Homo sapiens SNRPD1, Small nuclear ribonucleoprotein Sm D1 (entries 1 to 264 of 1058)

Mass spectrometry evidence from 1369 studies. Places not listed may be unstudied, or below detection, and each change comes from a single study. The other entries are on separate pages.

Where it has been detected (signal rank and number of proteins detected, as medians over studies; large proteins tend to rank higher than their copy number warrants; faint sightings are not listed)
- HEK293T cells (Homo sapiens with Severe acute respiratory syndrome coronavirus 2)  no. 51 of 5200 (1 study)
- Huh7 xenograft tumor (Homo sapiens with Mus musculus)  no. 80 of 4400 (1 study)
- NBL-S cells  no. 78 of 3900 (1 study)
- LN-18 cells  no. 63 of 2300 (1 study)
- IMR-90 cells  no. 120 of 7500 (1 study)
- MDA-MB-415 cells  no. 88 of 4000 (1 study)
- NLF cells  no. 110 of 3600 (1 study)
- teratoma  no. 110 of 3400 (1 study)
- HCC1937 cells  no. 120 of 4100 (1 study)
- HMEC-1 cells  no. 120 of 3300 (1 study)
- SK-N-BE(2)-C cells  no. 170 of 4700 (1 study)
- ChiPS4 cells  no. 150 of 3900 (1 study)
- LP-1 cells  no. 230 of 8100 (1 study)
- microglia  no. 220 of 7200 (1 study)
- QBI-293 cells  no. 220 of 7000 (1 study)
- cortical plate  no. 140 of 2600 (1 study)
- OPM-2 cells  no. 250 of 8100 (1 study)
- Huh7 cells (Homo sapiens with Dengue virus)  no. 120 of 1800 (1 study)
- limbal epithelial stem cells  no. 190 of 4100 (1 study)
- colorectal cancer organoids  no. 240 of 6200 (3 studies, 180 to 4200)
- ventricular zone  no. 160 of 2600 (1 study)
- blastocyst  no. 240 of 5800 (1 study)
- SW1463 cells  no. 300 of 8600 (1 study)
- embryonic stem cells  no. 270 of 7100 (6 studies, 120 to 3500)
- WaGa cells (Homo sapiens with Merkel cell polyomavirus)  no. 210 of 4200 (1 study)
- cerebellar cortex  no. 94 of 790 (1 study)
- DU145 cells  no. 270 of 6200 (2 studies, 240 to 290)
- A375R cells  no. 260 of 5600 (1 study)
- adipose-derived stem cells  no. 200 of 3100 (1 study)
- RCC4 cells  no. 290 of 6300 (1 study)
- Huh7 cells (Homo sapiens with Zika virus)  no. 160 of 1800 (1 study)
- duodenum  no. 140 of 1500 (1 study)
- iPSC-derived neural stem cells  no. 150 of 1500 (1 study)
- iPSC-derived neural stem cells (Homo sapiens with Dengue virus)  no. 160 of 1500 (1 study)
- brain organoids (Homo sapiens with Oropouche virus)  no. 300 of 5200 (1 study)
- jejunal enteroids  no. 350 of 6700 (1 study)
- MFM223 and MDA-MB-231 cells  no. 350 of 6900 (1 study)
- CuFi-5 cells  no. 260 of 3700 (1 study)
- Merkel cell carcinoma xenograft tumor (Homo sapiens with Mus musculus)  no. 450 of 11000 (1 study)
- rectal cancer  no. 280 of 4000 (1 study)
- HT-1080 cells  no. 310 of 5000 (5 studies, 220 to 1100)
- induced hepatocytes  no. 340 of 5900 (1 study)
- bone marrow mesenchymal progenitor cells  no. 260 of 3500 (1 study)
- melanoma  no. 380 of 7300 (3 studies, 350 to 1700)
- PSN1 cells  no. 420 of 8900 (1 study)
- hepatic progenitor cells  no. 260 of 3400 (1 study)
- peripheral blood AML blasts  no. 330 of 5500 (1 study)
- BE(2)-C cells  no. 330 of 5400 (2 studies, 290 to 380)
- iPSC-derived neurons  no. 380 of 6800 (6 studies, 200 to 800)
- LGG275 astrocytoma cells  no. 330 of 5300 (1 study)
- cerebellar white matter  no. 140 of 890 (1 study)
- TIG-3 cells  no. 380 of 6700 (1 study)
- HL-60 cells  no. 320 of 4600 (6 studies, 110 to 2400)
- PeTa cells  no. 280 of 3700 (1 study)
- circulating osteoprogenitor cells  no. 250 of 2900 (1 study)
- iPSC-derived cardiomyocyte differentiation culture  no. 310 of 4400 (1 study)
- SK-HEP-1 cells  no. 280 of 3600 (1 study)
- T-REx-293 cells  no. 400 of 7100 (2 studies, 300 to 500)
- MUTZ-3 cells  no. 310 of 4200 (1 study)
- HAP1 cells  no. 410 of 7000 (12 studies, middle half 330 to 1000)
- AML blasts  no. 370 of 5800 (2 studies, 290 to 450)
- peripheral blood leukemia cells  no. 370 of 5600 (3 studies, 260 to 770)
- H4 neuroglioma cells  no. 290 of 3500 (1 study)
- CD34+ bone marrow cells  no. 320 of 4100 (1 study)
- HT-29 cells  no. 440 of 7500 (5 studies, 180 to 1600)
- MOLM-13 cells  no. 360 of 4800 (4 studies, 190 to 1100)
- C1R cells  no. 250 of 2200 (1 study)
- HUVEC-CS cells  no. 400 of 5900 (1 study)
- MKN cells  no. 250 of 2200 (1 study)
- JeKo-1 cells  no. 390 of 5500 (1 study)
- neural stem cells  no. 480 of 8400 (2 studies, 460 to 510)
- NCH82 cells  no. 270 of 2600 (1 study)
- iPSC-derived neural stem cells (Homo sapiens with Zika virus)  no. 210 of 1500 (1 study)
- striatum  no. 160 of 840 (1 study)
- MV4-11 cells  no. 430 of 6300 (6 studies, 100 to 1000)
- subplate  no. 160 of 830 (1 study)
- trophectoderm-like cells  no. 510 of 8600 (1 study)
- articular chondrocytes  no. 460 of 7200 (1 study)
- COR-L24 cells  no. 500 of 8500 (1 study)
- dorsal subventricular zone  no. 150 of 770 (1 study)
- medulloblastoma tumor  no. 500 of 8300 (1 study)
- A431 cells  no. 500 of 7900 (3 studies, 290 to 660)
- memory T cells  no. 420 of 5500 (1 study)
- HFF-1 cells  no. 410 of 5400 (3 studies, 400 to 920)
- 1411H cells  no. 260 of 2100 (1 study)
- IMR-32 cells  no. 320 of 3200 (1 study)
- induced pluripotent stem cells  no. 480 of 7000 (20 studies, middle half 330 to 630)
- KYSE-270 cells  no. 520 of 8300 (1 study)
- vertebra bone marrow  no. 420 of 5400 (1 study)
- lung adenocarcinoma cells  no. 430 of 5600 (3 studies, 360 to 520)
- skin tumor  no. 340 of 3500 (2 studies, 320 to 360)
- A549-ACE2 cells  no. 430 of 5400 (2 studies, 410 to 440)
- A549-ACE2 cells (Homo sapiens with Severe acute respiratory syndrome-related coronavirus)  no. 440 of 5700 (1 study)
- MDA-MB-436 cells  no. 240 of 1600 (1 study)
- KM12 cells  no. 490 of 6700 (1 study)
- MelJuSo cells  no. 420 of 5000 (2 studies, 370 to 480)
- esophageal epithelium  no. 300 of 2500 (1 study)
- HEK293 cells  no. 440 of 5500 (52 studies, middle half 290 to 780)
- HEK293A cells  no. 400 of 4400 (1 study)
- BEAS-2B cells  no. 310 of 2500 (3 studies, 210 to 2200)
- SW620 cells  no. 440 of 5000 (6 studies, 320 to 2100)
- mobilized peripheral blood CD34+ cells  no. 560 of 8300 (1 study)
- SH-SY5Y cells  no. 520 of 7100 (16 studies, middle half 190 to 1300)
- SU-DIPGXIII cells  no. 320 of 2600 (1 study)
- HD-MB03 cells  no. 410 of 4300 (2 studies, 250 to 580)
- naive T cells  no. 460 of 5400 (1 study)
- B-ALL cells  no. 270 of 1800 (1 study)
- D283 Med cells  no. 620 of 9600 (1 study)
- HFF-1 cells (Homo sapiens with Human betaherpesvirus 5)  no. 450 of 5100 (1 study)
- Ramos cells  no. 420 of 4500 (5 studies, 170 to 700)
- A375 cells  no. 480 of 5600 (16 studies, middle half 390 to 860)
- VCaP cells  no. 500 of 6300 (2 studies, 500 to 510)
- lentoid bodies  no. 600 of 8700 (1 study)
- frontal lobe  no. 350 of 3000 (1 study)
- thymus  no. 360 of 3100 (1 study)
- JHOC-5 cells  no. 530 of 6900 (2 studies, 350 to 710)
- A2780 cells  no. 500 of 6100 (4 studies, 430 to 1100)
- glioma stem cells  no. 550 of 7000 (3 studies, 370 to 1300)
- dentate gyrus  no. 460 of 4900 (1 study)
- THP-1 cells (Homo sapiens with Semliki Forest virus)  no. 460 of 4900 (1 study)
- cultured cancer cells  no. 600 of 8300 (1 study)
- Flp-In 293 cells  no. 580 of 7700 (1 study)
- A549-ACE2 cells (Homo sapiens with Severe acute respiratory syndrome coronavirus 2)  no. 490 of 5400 (2 studies, 480 to 500)
- HK-2 cells  no. 450 of 4600 (2 studies, 110 to 800)
- hESC-derived organoids  no. 570 of 7200 (1 study)
- 1321N1 cells  no. 700 of 11000 (1 study)
- HMy2.C1R cells  no. 600 of 7700 (1 study)
- SK-N-BE(2) cells  no. 550 of 6600 (2 studies, 500 to 600)
- CD4+ T cells  no. 600 of 7700 (3 studies, 460 to 1800)
- SaOS-2 cells  no. 580 of 7000 (1 study)
- MIA PaCa-2 cells  no. 500 of 5100 (13 studies, middle half 420 to 1200)
- spinal cord  no. 200 of 820 (1 study)
- H460 cells  no. 480 of 4800 (2 studies, 400 to 560)
- Calu-3 cells  no. 600 of 7400 (2 studies, 500 to 710)
- CHLA-266 cells  no. 370 of 2700 (1 study)
- intermediate monocytes  no. 450 of 4100 (1 study)
- NUGC cells  no. 330 of 2200 (1 study)
- K562 cells  no. 540 of 5900 (24 studies, middle half 240 to 960)
- choroid plexus organoids  no. 560 of 6300 (1 study)
- 2102Ep cells  no. 400 of 3200 (1 study)
- TT cells  no. 640 of 8100 (1 study)
- CD34+ hematopoietic stem/progenitor cells  no. 600 of 7000 (1 study)
- CCRF-CEM cells  no. 430 of 3600 (1 study)
- CD8+ CAR-T cells  no. 580 of 6400 (1 study)
- Purkinje cells  no. 420 of 3400 (1 study)
- colon cancer cells  no. 560 of 6100 (1 study)
- OV231 cells  no. 620 of 7200 (1 study)
- intestinal epithelial cell monolayers  no. 540 of 5500 (1 study)
- OMM2.3 cells  no. 420 of 3300 (1 study)
- neural progenitor cells  no. 340 of 2200 (5 studies, 170 to 780)
- SUP-T1 cells  no. 380 of 2700 (2 studies, 180 to 590)
- hepatocyte-like cells  no. 420 of 3300 (1 study)
- PEO1 cells  no. 590 of 6300 (1 study)
- NCI-H23 cells  no. 550 of 5400 (2 studies, 380 to 710)
- MKL-1 cells (Homo sapiens with Merkel cell polyomavirus)  no. 470 of 3900 (1 study)
- SW480 cells  no. 610 of 6700 (8 studies, middle half 440 to 1200)
- HFE cells  no. 310 of 1700 (1 study)
- H1944 cells  no. 390 of 2700 (1 study)
- NT2-D1 cells  no. 520 of 4800 (1 study)
- SUM159PT cells  no. 560 of 5500 (5 studies, 110 to 2200)
- H4 cells  no. 540 of 5100 (1 study)
- CD8+ T cell clones  no. 400 of 2800 (1 study)
- P12-ICHIKAWA cells  no. 440 of 3300 (1 study)
- 293T cells (Homo sapiens with Severe acute respiratory syndrome coronavirus 2)  no. 680 of 7600 (1 study)
- Jurkat cells  no. 580 of 5600 (19 studies, middle half 280 to 1300)
- PEER cells  no. 460 of 3400 (1 study)
- jejunal mucosa  no. 630 of 6400 (1 study)
- Huh7 cells (Homo sapiens with Poliovirus)  no. 330 of 1800 (1 study)
- IGROV1 cells  no. 570 of 5200 (1 study)
- conventional CD4+ T cells  no. 430 of 3000 (1 study)
- leukemic stem/progenitor cells  no. 700 of 7800 (1 study)
- SK-MEL-147 cells  no. 710 of 8000 (1 study)
- brainstem organoids  no. 440 of 3000 (1 study)
- iPSC-derived midbrain progenitor cells  no. 650 of 6700 (1 study)
- jejunal enterocytes  no. 630 of 6200 (1 study)
- melanoma tumor  no. 420 of 2700 (1 study)
- MOLT-16 cells  no. 470 of 3400 (1 study)
- H9 embryonic stem cells  no. 550 of 4600 (1 study)
- RT-112 cells  no. 410 of 2600 (2 studies, 35 to 790)
- 143B cells  no. 550 of 4500 (1 study)
- liver sinusoidal endothelial cells  no. 680 of 6800 (1 study)
- SK-N-BE(2) cells (Homo sapiens with Human alphaherpesvirus 3)  no. 610 of 5600 (1 study)
- intracellular in epithelial cells (Pseudomonas aeruginosa with Homo sapiens)  no. 540 of 4200 (1 study)
- C3A cells  no. 480 of 3400 (1 study)
- QH cells  no. 490 of 3500 (1 study)
- BLM cells  no. 730 of 7700 (1 study)
- regulatory T cells  no. 460 of 3100 (1 study)
- HBEC3-KT cells  no. 570 of 4600 (1 study)
- Burkitt lymphoma tumor  no. 580 of 4900 (1 study)
- NCI-H660 cells  no. 810 of 9500 (1 study)
- medial ganglionic eminence  no. 230 of 760 (1 study)
- SKOV3-IP1 cells  no. 660 of 6300 (1 study)
- oral squamous cell carcinoma  no. 570 of 4600 (1 study)
- menstrual blood-derived mesenchymal stem cells  no. 300 of 1300 (1 study)
- HSMM-C3 cells  no. 540 of 4100 (1 study)
- ES-2 cells  no. 590 of 4800 (1 study)
- KM12C cells  no. 700 of 6800 (1 study)
- WPMY-1 cells  no. 470 of 3100 (1 study)
- lateral ganglionic eminence  no. 240 of 770 (1 study)
- SCC61 cells  no. 490 of 3300 (1 study)
- iPSC-derived midbrain dopaminergic neurons  no. 710 of 6800 (2 studies, 390 to 1000)
- H1299 cells  no. 740 of 7300 (3 studies, 560 to 2400)
- MD55A3 cells  no. 760 of 7700 (1 study)
- RD cells  no. 760 of 7700 (2 studies, 450 to 1100)
- pancreatic cancer cell lines  no. 520 of 3500 (1 study)
- PLB-985 cells  no. 670 of 5900 (1 study)
- HepG2 cells  no. 690 of 6200 (19 studies, middle half 400 to 1100)
- patient-derived tumoroids  no. 710 of 6600 (1 study)
- RPE1 cells  no. 490 of 3000 (5 studies, 310 to 1300)
- peripheral blood leukocytes  no. 560 of 4100 (1 study)
- skin organoid epidermis  no. 740 of 7100 (1 study)
- CD3+ T cells  no. 490 of 3100 (1 study)
- endometrium  no. 560 of 4000 (1 study)
- 293T cells  no. 660 of 5400 (2 studies, 620 to 710)
- AML cells  no. 690 of 5800 (4 studies, 140 to 2300)
- BT-474 cells  no. 710 of 6100 (3 studies, 420 to 1400)
- H441 cells  no. 790 of 7600 (3 studies, 740 to 1100)
- brain endothelial cells  no. 840 of 8500 (1 study)
- Caki-1 cells  no. 430 of 2200 (3 studies, 130 to 640)
- induced regulatory T cells  no. 540 of 3500 (1 study)
- SK-MEL-239 cells  no. 630 of 4700 (1 study)
- cardiac endothelial cells  no. 840 of 8400 (1 study)
- HepAD38 cells  no. 610 of 4400 (1 study)
- JSQ-3 cells  no. 520 of 3300 (1 study)
- T24 cells  no. 610 of 4400 (4 studies, 390 to 2100)
- kidney organoids  no. 570 of 3800 (2 studies, 390 to 750)
- stratum corneum  no. 550 of 3500 (1 study)
- iPSC-derived cardiac cells  no. 770 of 6800 (1 study)
- epidermal keratinocytes  no. 540 of 3400 (2 studies, 520 to 560)
- iPSC-derived skeletal muscle cells  no. 320 of 1200 (1 study)
- enteroids  no. 740 of 6300 (1 study)
- colon organoids  no. 550 of 3300 (3 studies, 270 to 1100)
- SIG-M5 cells  no. 720 of 5800 (1 study)
- MM.1S cells  no. 720 of 5900 (7 studies, 520 to 3800)
- fibroblasts  no. 650 of 4700 (5 studies, 220 to 4200)
- SW48 cells  no. 550 of 3400 (1 study)
- activated CD4+ T cells  no. 560 of 3400 (1 study)
- NCI-H1650 cells  no. 550 of 3300 (1 study)
- pancreatic stellate cells  no. 500 of 2800 (2 studies, 490 to 510)
- ERα-CALUX cells  no. 650 of 4700 (1 study)
- LN-229 cells  no. 510 of 2900 (1 study)
- colorectal adenoma  no. 690 of 5200 (2 studies, 570 to 810)
- HEK293T cells  no. 680 of 5100 (48 studies, middle half 340 to 990)
- MCF-7 cells  no. 620 of 4200 (36 studies, middle half 400 to 1200)
- HCT116 cells  no. 680 of 5100 (34 studies, middle half 450 to 1600)
- embryo  no. 330 of 1200 (1 study)
- OVCAR-3 cells  no. 820 of 7300 (3 studies, 480 to 1300)
- NB4 cells  no. 670 of 4900 (2 studies, 420 to 930)
- imBMEP-A cells  no. 570 of 3500 (1 study)
- pelvis  no. 710 of 5400 (1 study)
- NT2 cells  no. 760 of 6100 (2 studies, 210 to 1300)
- Calu-3 cells (Homo sapiens with Severe acute respiratory syndrome coronavirus 2)  no. 840 of 7400 (4 studies, 540 to 5100)
- OV81.2 cells  no. 830 of 7200 (1 study)
- OVSAHO cells  no. 690 of 5000 (1 study)
- SU.86.86 cells  no. 870 of 7900 (1 study)
- cerebral organoids  no. 770 of 6100 (7 studies, 540 to 2400)
- MO3.13 cells  no. 440 of 2000 (3 studies, 350 to 500)
- cortical neurons  no. 460 of 2200 (1 study)
- LS180 cells  no. 1000 of 11000 (1 study)
- iPS cells  no. 620 of 3800 (4 studies, 280 to 800)
- iPSC-derived podocytes  no. 580 of 3400 (1 study)
- HEK293 Flp-In cells  no. 910 of 8400 (1 study)
- Panc-1 cells  no. 730 of 5300 (9 studies, middle half 610 to 1000)
- SK-N-SH cells  no. 570 of 3300 (1 study)